## Oxysterol-binding protein (OSBP2), Macaca fascicularis

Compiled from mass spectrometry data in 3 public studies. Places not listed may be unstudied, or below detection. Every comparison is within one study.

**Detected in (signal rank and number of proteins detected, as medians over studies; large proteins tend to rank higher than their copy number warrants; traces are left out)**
sperm; rank 550 of 1500 (1 study)
cerebral cortex; rank 3000 of 5300 (1 study)
spinal cord; rank 3200 of 5200 (1 study)

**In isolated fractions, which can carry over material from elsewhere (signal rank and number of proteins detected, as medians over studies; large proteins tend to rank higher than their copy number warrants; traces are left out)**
cerebral cortex, synaptosomes; rank 2200 of 7900 (1 study)